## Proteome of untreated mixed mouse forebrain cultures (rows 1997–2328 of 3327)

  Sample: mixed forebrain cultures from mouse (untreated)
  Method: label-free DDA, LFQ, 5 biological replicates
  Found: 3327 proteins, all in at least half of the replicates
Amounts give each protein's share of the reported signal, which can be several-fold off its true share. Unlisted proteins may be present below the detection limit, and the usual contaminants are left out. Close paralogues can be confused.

rank,gene,name,share (ppm),found in
1997,Hgs,Hepatocyte growth factor-regulated tyrosine kinase substrate,37,5/5
1998,Akt3,RAC-gamma serine/threonine-protein kinase,37,5/5
1999,Slc9a6,Sodium/hydrogen exchanger 6,37,5/5
2000,Hsd17b8,(3R)-3-hydroxyacyl-CoA dehydrogenase,37,5/5
2001,Psmd4,26S proteasome non-ATPase regulatory subunit 4,37,5/5
2002,Pam16,Mitochondrial import inner membrane translocase subunit TIM16,37,4/5
2003,Esyt2,Extended synaptotagmin-2,37,5/5
2004,Sarnp,SAP domain-containing ribonucleoprotein,37,5/5
2005,Elp3,Elongator complex protein 3,37,5/5
2006,Dgke,Diacylglycerol kinase epsilon,37,5/5
2007,Ptpra,Receptor-type tyrosine-protein phosphatase alpha,37,5/5
2008,Rnps1,RNA-binding protein with serine-rich domain 1,37,5/5
2009,Rmdn1,Regulator of microtubule dynamics protein 1,37,5/5
2010,Slirp,"SRA stem-loop-interacting RNA-binding protein, mitochondrial",37,5/5
2011,Hspa1a/Hspa1b,Heat shock 70 kDa protein 1A,37,5/5
2012,Gatd1,Glutamine amidotransferase-like class 1 domain-containing protein 1,37,4/5
2013,Cdv3,Protein CDV3,37,5/5
2014,Slc35f1,Solute carrier family 35 member F1,37,5/5
2015,Acad8,"Isobutyryl-CoA dehydrogenase, mitochondrial",37,5/5
2016,Atg3,Ubiquitin-like-conjugating enzyme ATG3,37,5/5
2017,Endod1,Endonuclease domain-containing 1 protein,36,5/5
2018,Cbx3,Chromobox protein homolog 3,36,5/5
2019,Ptgr3,Prostaglandin reductase-3,36,5/5
2020,Inpp1,Inositol polyphosphate 1-phosphatase,36,5/5
2021,Ube2k,Ubiquitin-conjugating enzyme E2 K,36,5/5
2022,Ppp1r12a,Protein phosphatase 1 regulatory subunit 12A,36,5/5
2023,Clcn3,H(+)/Cl(-) exchange transporter 3,36,5/5
2024,Snrpa1,U2 small nuclear ribonucleoprotein A',36,5/5
2025,Mrps17,Small ribosomal subunit protein uS17m,36,4/5
2026,Rab23,Ras-related protein Rab-23,36,5/5
2027,Edil3,EGF-like repeat and discoidin I-like domain-containing protein 3,36,5/5
2028,Mfge8,Lactadherin,36,5/5
2029,Sparcl1,SPARC-like protein 1,36,5/5
2030,Cttnbp2,Cortactin-binding protein 2,36,5/5
2031,Plppr3,Phospholipid phosphatase-related protein type 3,36,5/5
2032,Eif4e,Eukaryotic translation initiation factor 4E,36,5/5
2033,Pde4d,"3',5'-cyclic-AMP phosphodiesterase 4D",36,5/5
2034,Vma21,Vacuolar ATPase assembly integral membrane protein Vma21,36,5/5
2035,Gapvd1,GTPase-activating protein and VPS9 domain-containing protein 1,36,5/5
2036,Vcan,Versican core protein,36,5/5
2037,Hexa,Beta-hexosaminidase subunit alpha,36,5/5
2038,Dctn5,Dynactin subunit 5,36,5/5
2039,Gucy1a1,Guanylate cyclase soluble subunit alpha-1,36,5/5
2040,Pnpt1,"Polyribonucleotide nucleotidyltransferase 1, mitochondrial",35,5/5
2041,Mras,Ras-related protein M-Ras,35,5/5
2042,Map4k4,Mitogen-activated protein kinase kinase kinase kinase 4,35,5/5
2043,Ddah2,Putative hydrolase DDAH2,35,5/5
2044,Magi2,"Membrane-associated guanylate kinase, WW and PDZ domain-containing protein 2",35,5/5
2045,Tenm4,Teneurin-4,35,5/5
2046,Srsf6,Serine/arginine-rich splicing factor 6,35,5/5
2047,Cyth2,Cytohesin-2,35,5/5
2048,Sorl1,Sortilin-related receptor,35,5/5
2049,Rapgef2,Rap guanine nucleotide exchange factor 2,35,5/5
2050,Ddx3y,ATP-dependent RNA helicase DDX3Y,35,4/5
2051,Kifap3,Kinesin-associated protein 3,35,5/5
2052,Gtf2i,General transcription factor II-I,35,5/5
2053,Copz1,Coatomer subunit zeta-1,35,5/5
2054,Slc1a5,Neutral amino acid transporter B(0),35,3/5
2055,Micu1,"Calcium uptake protein 1, mitochondrial",35,5/5
2056,Crkl,Crk-like protein,35,5/5
2057,Nudt5,ADP-sugar pyrophosphatase,35,5/5
2058,Trim9,E3 ubiquitin-protein ligase TRIM9,35,5/5
2059,Fmnl2,Formin-like protein 2,34,5/5
2060,Timm8a1,Mitochondrial import inner membrane translocase subunit Tim8 A,34,3/5
2061,Tbc1d10b,TBC1 domain family member 10B,34,5/5
2062,Mrps9,Small ribosomal subunit protein uS9m,34,5/5
2063,Fdxr,"NADPH:adrenodoxin oxidoreductase, mitochondrial",34,5/5
2064,Dnpep,Aspartyl aminopeptidase,34,5/5
2065,Ppp1r9a,Neurabin-1,34,5/5
2066,Nudt21,Cleavage and polyadenylation specificity factor subunit 5,34,5/5
2067,Tspan7,Tetraspanin-7,34,5/5
2068,Vti1b,Vesicle transport through interaction with t-SNAREs homolog 1B,34,5/5
2069,Sec13,Protein SEC13 homolog,34,5/5
2070,Atxn2l,Ataxin-2-like protein,34,5/5
2071,Snap29,Synaptosomal-associated protein 29,34,5/5
2072,Iscu,Iron-sulfur cluster assembly enzyme ISCU,34,5/5
2073,Pnn,Pinin,34,5/5
2074,Dcaf7,DDB1- and CUL4-associated factor 7,34,5/5
2075,Slc12a9,Solute carrier family 12 member 9,34,4/5
2076,Lactb,"Serine beta-lactamase-like protein LACTB, mitochondrial",34,5/5
2077,Oxsr1,Serine/threonine-protein kinase OSR1,34,5/5
2078,Srrm2,Serine/arginine repetitive matrix protein 2,34,5/5
2079,Chp1,Calcineurin B homologous protein 1,34,5/5
2080,Ndufaf4,NADH dehydrogenase [ubiquinone] 1 alpha subcomplex assembly factor 4,34,4/5
2081,Brsk2,Serine/threonine-protein kinase BRSK2,34,5/5
2082,Rab2b,Ras-related protein Rab-2B,34,5/5
2083,Soat1,Sterol O-acyltransferase 1,34,4/5
2084,Pitpnm2,Membrane-associated phosphatidylinositol transfer protein 2,34,5/5
2085,Dlgap4,Disks large-associated protein 4,33,5/5
2086,Mat2b,Methionine adenosyltransferase 2 subunit beta,33,5/5
2087,Gfus,GDP-L-fucose synthase,33,4/5
2088,Akap7,A-kinase anchor protein 7 isoform gamma,33,5/5
2089,Gstz1,Maleylacetoacetate isomerase,33,5/5
2090,Rundc3a,RUN domain-containing protein 3A,33,5/5
2091,Kifbp,KIF-binding protein,33,5/5
2092,Timm10,Mitochondrial import inner membrane translocase subunit Tim10,33,3/5
2093,Hdac2,Histone deacetylase 2,33,5/5
2094,Pomgnt2,"Protein O-linked-mannose beta-1,4-N-acetylglucosaminyltransferase 2",33,4/5
2095,Golt1b,Vesicle transport protein GOT1B,33,3/5
2096,Sqstm1,Sequestosome-1,33,5/5
2097,Kbtbd11,Kelch repeat and BTB domain-containing protein 11,33,5/5
2098,Golgb1,Golgin B1,33,5/5
2099,Chid1,Chitinase domain-containing protein 1,33,5/5
2100,Pitpnc1,Cytoplasmic phosphatidylinositol transfer protein 1,33,5/5
2101,Kpna4,Importin subunit alpha-3,33,5/5
2102,Cacna1e,Voltage-dependent R-type calcium channel subunit alpha-1E,33,5/5
2103,Hint3,Adenosine 5'-monophosphoramidase HINT3,33,5/5
2104,Cx3cl1,Fractalkine,33,5/5
2105,Ptgfrn,Prostaglandin F2 receptor negative regulator,33,5/5
2106,Mrps30,Large ribosomal subunit protein mL65,33,5/5
2107,Ensa,Alpha-endosulfine,33,4/5
2108,Lxn,Latexin,33,5/5
2109,Camlg,Guided entry of tail-anchored proteins factor CAMLG,33,5/5
2110,Camsap2,Calmodulin-regulated spectrin-associated protein 2,33,5/5
2111,Tmem132a,Transmembrane protein 132A,32,5/5
2112,Acbd3,Golgi resident protein GCP60,32,5/5
2113,Shroom2,Protein Shroom2,32,5/5
2114,Slc12a4,Solute carrier family 12 member 4,32,5/5
2115,Scg3,Secretogranin-3,32,5/5
2116,Arvcf,Splicing regulator ARVCF,32,5/5
2117,Gosr2,Golgi SNAP receptor complex member 2,32,4/5
2118,Ap3s1,AP-3 complex subunit sigma-1,32,5/5
2119,Csnk1g3,Casein kinase I isoform gamma-3,32,5/5
2120,Slc24a2,Sodium/potassium/calcium exchanger 2,32,5/5
2121,Pcdh10,Protocadherin 10,32,5/5
2122,Guk1,Guanylate kinase,32,5/5
2123,Cpne6,Copine-6,32,5/5
2124,Pgs1,"CDP-diacylglycerol--glycerol-3-phosphate 3-phosphatidyltransferase, mitochondrial",32,5/5
2125,Kiaa1549,UPF0606 protein KIAA1549,32,5/5
2126,Grm3,Metabotropic glutamate receptor 3,32,5/5
2127,Nup210,Nuclear pore membrane glycoprotein 210,32,5/5
2128,Arhgap32,Rho GTPase-activating protein 32,32,5/5
2129,Clic4,Chloride intracellular channel protein 4,32,5/5
2130,Kctd16,BTB/POZ domain-containing protein KCTD16,32,5/5
2131,Phpt1,14 kDa phosphohistidine phosphatase,32,5/5
2132,Pacsin2,Protein kinase C and casein kinase substrate in neurons protein 2,32,5/5
2133,Phactr1,Phosphatase and actin regulator 1,32,5/5
2134,Ppp6c,Serine/threonine-protein phosphatase 6 catalytic subunit,32,5/5
2135,Slc25a23,Mitochondrial adenyl nucleotide antiporter SLC25A23,32,5/5
2136,Ric8a,Chaperone Ric-8A,32,5/5
2137,Clpx,"ATP-dependent clpX-like chaperone, mitochondrial",32,5/5
2138,Camk1d,Calcium/calmodulin-dependent protein kinase type 1D,32,4/5
2139,Fahd1,"Oxaloacetate tautomerase FAHD1, mitochondrial",32,4/5
2140,Rae1,mRNA export factor,31,5/5
2141,Atl3,Atlastin-3,31,5/5
2142,Cyfip1,Cytoplasmic FMR1-interacting protein 1,31,5/5
2143,Vmp1,Vacuole membrane protein 1,31,5/5
2144,Tenm1,Teneurin-1,31,5/5
2145,Elp2,Elongator complex protein 2,31,5/5
2146,Carhsp1,Calcium-regulated heat stable protein 1,31,5/5
2147,Acot2,"Acyl-coenzyme A thioesterase 2, mitochondrial",31,4/5
2148,Raly,RNA-binding protein Raly,31,5/5
2149,Mrps31,Small ribosomal subunit protein mS31,31,5/5
2150,Rbm3,RNA-binding protein 3,31,5/5
2151,Pex5,Peroxisomal targeting signal 1 receptor,31,5/5
2152,Nif3l1,NIF3-like protein 1,31,5/5
2153,Mrpl44,Large ribosomal subunit protein mL44,31,5/5
2154,Kdsr,3-ketodihydrosphingosine reductase,31,5/5
2155,Appl2,DCC-interacting protein 13-beta,31,5/5
2156,Bzw1,eIF5-mimic protein 2,31,4/5
2157,Psma6,Proteasome subunit alpha type-6,31,4/5
2158,Mrpl10,Large ribosomal subunit protein uL10m,31,4/5
2159,Cstb,Cystatin-B,31,5/5
2160,Slc25a25,Mitochondrial adenyl nucleotide antiporter SLC25A25,31,5/5
2161,Exoc8,Exocyst complex component 8,31,5/5
2162,Taok1,Serine/threonine-protein kinase TAO1,31,5/5
2163,Strbp,Spermatid perinuclear RNA-binding protein,31,5/5
2164,Ndel1,Nuclear distribution protein nudE-like 1,31,5/5
2165,Pdk1,"[Pyruvate dehydrogenase (acetyl-transferring)] kinase isozyme 1, mitochondrial",31,5/5
2166,Ptprj,Receptor-type tyrosine-protein phosphatase eta,31,5/5
2167,Eif3j2/Eif3j1,Eukaryotic translation initiation factor 3 subunit J-B,31,4/5
2168,Golga3,Golgin subfamily A member 3,31,5/5
2169,Hook3,Protein Hook homolog 3,31,5/5
2170,Dhrs4,Dehydrogenase/reductase SDR family member 4,31,5/5
2171,Dgki,Diacylglycerol kinase iota,31,5/5
2172,Asah1,Acid ceramidase,31,4/5
2173,Rptor,Regulatory-associated protein of mTOR,31,5/5
2174,Fbxl16,F-box/LRR-repeat protein 16,31,5/5
2175,Vac14,Protein VAC14 homolog,31,5/5
2176,A0A0J9YV32,,30,5/5
2177,Nagk,N-acetyl-D-glucosamine kinase,30,5/5
2178,Brinp1,BMP/retinoic acid-inducible neural-specific protein 1,30,5/5
2179,Mrpl39,Large ribosomal subunit protein mL39,30,5/5
2180,Psma7,Proteasome subunit alpha type-7,30,5/5
2181,Eif3g,Eukaryotic translation initiation factor 3 subunit G,30,5/5
2182,Pls3,Plastin-3,30,5/5
2183,Arfgef1,Brefeldin A-inhibited guanine nucleotide-exchange protein 1,30,5/5
2184,Eif6,Eukaryotic translation initiation factor 6,30,5/5
2185,Cops7a,COP9 signalosome complex subunit 7a,30,5/5
2186,Cd151,CD151 antigen,30,5/5
2187,Xpo7,Exportin-7,30,5/5
2188,Bola2,BolA-like protein 2,30,4/5
2189,Sdf2,Stromal cell-derived factor 2,30,5/5
2190,Frmd4a,FERM domain-containing protein 4A,30,5/5
2191,Htra2,"Serine protease HTRA2, mitochondrial",30,5/5
2192,Itpr1,"Inositol 1,4,5-trisphosphate-gated calcium channel ITPR1",30,5/5
2193,Tdrkh,Tudor and KH domain-containing protein,30,5/5
2194,Fgf12,Fibroblast growth factor 12,30,5/5
2195,Asap1,"Arf-GAP with SH3 domain, ANK repeat and PH domain-containing protein 1",30,5/5
2196,Slc25a46,Mitochondrial outer membrane protein SLC25A46,30,5/5
2197,Vkorc1l1,Vitamin K epoxide reductase complex subunit 1-like protein 1,30,5/5
2198,Grm5,Metabotropic glutamate receptor 5,30,5/5
2199,Ubl4a,Ubiquitin-like protein 4A,30,5/5
2200,Ppp2r5a,Serine/threonine-protein phosphatase 2A 56 kDa regulatory subunit alpha isoform,30,5/5
2201,Ppp1r21,Protein phosphatase 1 regulatory subunit 21,30,5/5
2202,Sez6l2,Seizure 6-like protein 2,29,5/5
2203,Rdx,Radixin,29,5/5
2204,Cpsf6,Cleavage and polyadenylation specificity factor subunit 6,29,5/5
2205,Vps52,Vacuolar protein sorting-associated protein 52 homolog,29,5/5
2206,Exoc3,Exocyst complex component 3,29,5/5
2207,Fam136a,Protein FAM136A,29,5/5
2208,Wdfy3,WD repeat and FYVE domain-containing protein 3,29,5/5
2209,Mblac2,Acyl-coenzyme A thioesterase MBLAC2,29,5/5
2210,Ppp2r5b,Serine/threonine-protein phosphatase 2A 56 kDa regulatory subunit beta isoform,29,5/5
2211,Psmd9,26S proteasome non-ATPase regulatory subunit 9,29,5/5
2212,Slc17a6,Vesicular glutamate transporter 2,29,5/5
2213,Trappc6b,Trafficking protein particle complex subunit 6B,29,5/5
2214,Puf60,Poly(U)-binding-splicing factor PUF60,29,5/5
2215,Acbd5,Acyl-CoA-binding domain-containing protein 5,29,5/5
2216,Acp6,Lysophosphatidic acid phosphatase type 6,29,5/5
2217,Cdc5l,Cell division cycle 5-like protein,29,5/5
2218,Gramd1b,Protein Aster-B,29,5/5
2219,Sf3b5,Splicing factor 3B subunit 5,29,5/5
2220,Pik3r4,Phosphoinositide 3-kinase regulatory subunit 4,29,5/5
2221,Abca3,Phospholipid-transporting ATPase ABCA3,29,5/5
2222,Tkfc,Triokinase/FMN cyclase,29,5/5
2223,Mrpl28,Large ribosomal subunit protein bL28m,29,5/5
2224,Actl6b,Actin-like protein 6B,29,5/5
2225,Ptms,Parathymosin,29,3/5
2226,Rpl28,Large ribosomal subunit protein eL28,29,4/5
2227,Galnt2,Polypeptide N-acetylgalactosaminyltransferase 2,29,5/5
2228,Syt12,Synaptotagmin-12,28,5/5
2229,Adhfe1,"Hydroxyacid-oxoacid transhydrogenase, mitochondrial",28,5/5
2230,Itgb8,Integrin beta-8,28,5/5
2231,Nbas,Neuroblastoma amplified sequence,28,5/5
2232,Adprh,ADP-ribosylhydrolase ARH1,28,5/5
2233,Gga1,ADP-ribosylation factor-binding protein GGA1,28,5/5
2234,Cacnb1,Voltage-dependent L-type calcium channel subunit beta-1,28,5/5
2235,Bola1,BolA-like protein 1,28,5/5
2236,Prmt1,Protein arginine N-methyltransferase 1,28,5/5
2237,Srrm1,Serine/arginine repetitive matrix protein 1,28,5/5
2238,Slc25a17,Peroxisomal membrane protein PMP34,28,5/5
2239,Pak2,Serine/threonine-protein kinase PAK 2,28,5/5
2240,Mrps23,Small ribosomal subunit protein mS23,28,5/5
2241,Arhgap23,Rho GTPase-activating protein 23,28,5/5
2242,Mrpl15,Large ribosomal subunit protein uL15m,28,5/5
2243,Mrps5,Small ribosomal subunit protein uS5m,28,5/5
2244,Tbcd,Tubulin-specific chaperone D,28,5/5
2245,Elmod1,ELMO domain-containing protein 1,28,5/5
2246,Tln1,Talin-1,28,5/5
2247,Cers1,Ceramide synthase 1,28,5/5
2248,Galk1,Galactokinase,28,5/5
2249,Cdc42bpa,Serine/threonine-protein kinase MRCK alpha,28,5/5
2250,Abcb9,ABC-type oligopeptide transporter ABCB9,28,5/5
2251,Adcy9,Adenylate cyclase type 9,28,5/5
2252,Sh3bgrl,Adapter Sh3bgrl,28,4/5
2253,Tmem9b,Transmembrane protein 9B,28,4/5
2254,Son,Protein SON,28,5/5
2255,Exog,"Nuclease EXOG, mitochondrial",28,5/5
2256,Sardh,"Sarcosine dehydrogenase, mitochondrial",28,5/5
2257,Pip4k2a,Phosphatidylinositol 5-phosphate 4-kinase type-2 alpha,28,5/5
2258,Rab15,Ras-related protein Rab-15,28,5/5
2259,Sugp2,SURP and G-patch domain-containing protein 2,28,5/5
2260,Chd4,Chromodomain-helicase-DNA-binding protein 4,28,5/5
2261,Coa3,"Cytochrome c oxidase assembly factor 3 homolog, mitochondrial",27,3/5
2262,Dnajc3,DnaJ homolog subfamily C member 3,27,5/5
2263,Suox,"Sulfite oxidase, mitochondrial",27,4/5
2264,Ptp4a1,Protein tyrosine phosphatase type IVA 1,27,5/5
2265,Ubxn6,UBX domain-containing protein 6,27,4/5
2266,Skt,Sickle tail protein,27,5/5
2267,Syne1,Nesprin-1,27,5/5
2268,Arhgap5,Rho GTPase-activating protein 5,27,5/5
2269,Mrpl58,Large ribosomal subunit protein mL62,27,5/5
2270,Mrpl48,Large ribosomal subunit protein mL48,27,5/5
2271,Selenom,Selenoprotein M,27,5/5
2272,Mrpl3,Large ribosomal subunit protein uL3m,27,5/5
2273,Ufsp2,Ufm1-specific protease 2,27,5/5
2274,Kcnd2,A-type voltage-gated potassium channel KCND2,27,5/5
2275,Lyrm4,LYR motif-containing protein 4,27,5/5
2276,Phyh,"Phytanoyl-CoA dioxygenase, peroxisomal",27,5/5
2277,Coq8b,"Atypical kinase COQ8B, mitochondrial",27,3/5
2278,Pdp1,"[Pyruvate dehydrogenase [acetyl-transferring]]-phosphatase 1, mitochondrial",27,5/5
2279,Stxbp5l,Syntaxin-binding protein 5-like,27,5/5
2280,Api5,Apoptosis inhibitor 5,27,5/5
2281,Spns1,Protein spinster homolog 1,27,5/5
2282,Lztfl1,Leucine zipper transcription factor-like protein 1,27,5/5
2283,Nploc4,Nuclear protein localization protein 4 homolog,27,4/5
2284,Pex5l,PEX5-related protein,27,5/5
2285,Ralgapb,Ral GTPase-activating protein subunit beta,27,5/5
2286,Chgb,Secretogranin-1,27,5/5
2287,Mrpl45,Large ribosomal subunit protein mL45,27,5/5
2288,Uqcrq,Cytochrome b-c1 complex subunit 8,27,5/5
2289,Prkag1,5'-AMP-activated protein kinase subunit gamma-1,27,5/5
2290,Crtac1,Cartilage acidic protein 1,27,5/5
2291,Sdr39u1,Epimerase family protein SDR39U1,27,5/5
2292,Mrpl16,Large ribosomal subunit protein uL16m,27,5/5
2293,Slc6a8,Sodium- and chloride-dependent creatine transporter 1,27,4/5
2294,Ptprn2,Receptor-type tyrosine-protein phosphatase N2,27,5/5
2295,Rps23,Small ribosomal subunit protein uS12,27,5/5
2296,Ptpmt1,Phosphatidylglycerophosphatase and protein-tyrosine phosphatase 1,27,5/5
2297,Capns1,Calpain small subunit 1,27,5/5
2298,Txnrd2,"Thioredoxin reductase 2, mitochondrial",26,5/5
2299,Mrrf,"Ribosome-recycling factor, mitochondrial",26,5/5
2300,Pnpla8,Calcium-independent phospholipase A2-gamma,26,5/5
2301,Msra,Mitochondrial peptide methionine sulfoxide reductase,26,5/5
2302,Mocs3,Adenylyltransferase and sulfurtransferase MOCS3,26,3/5
2303,Ociad2,OCIA domain-containing protein 2,26,5/5
2304,Nampt,Nicotinamide phosphoribosyltransferase,26,5/5
2305,Abhd16a,Phosphatidylserine lipase ABHD16A,26,5/5
2306,Fam120c,Constitutive coactivator of PPAR-gamma-like protein 2,26,5/5
2307,Cntfr,Ciliary neurotrophic factor receptor subunit alpha,26,5/5
2308,Cbr4,3-oxoacyl-[acyl-carrier-protein] reductase,26,5/5
2309,Tsnax,Translin-associated protein X,26,5/5
2310,Psmb1,Proteasome subunit beta type-1,26,5/5
2311,Nipa1,Magnesium transporter NIPA1,26,5/5
2312,Pex14,Peroxisomal membrane protein PEX14,26,5/5
2313,Gclc,Glutamate--cysteine ligase catalytic subunit,26,5/5
2314,Rgs6,Regulator of G-protein signaling 6,26,5/5
2315,Lpcat3,Lysophospholipid acyltransferase 5,26,5/5
2316,Ccdc93,Coiled-coil domain-containing protein 93,26,4/5
2317,Capn5,Calpain-5,26,5/5
2318,Necab2,N-terminal EF-hand calcium-binding protein 2,26,5/5
2319,Pip4k2c,Phosphatidylinositol 5-phosphate 4-kinase type-2 gamma,26,5/5
2320,Slc25a51,Mitochondrial nicotinamide adenine dinucleotide transporter SLC25A51,26,5/5
2321,Fundc1,FUN14 domain-containing protein 1,26,3/5
2322,Gnai3,Guanine nucleotide-binding protein G(i) subunit alpha-3,26,4/5
2323,Osbpl6,Oxysterol-binding protein-related protein 6,26,5/5
2324,Lrrc8d,Volume-regulated anion channel subunit LRRC8D,26,5/5
2325,Tmem163,Transmembrane protein 163,26,5/5
2326,Ubtf,Nucleolar transcription factor 1,26,5/5
2327,Ubxn1,UBX domain-containing protein 1,26,5/5
2328,Lrrc4b,Leucine-rich repeat-containing protein 4B,25,5/5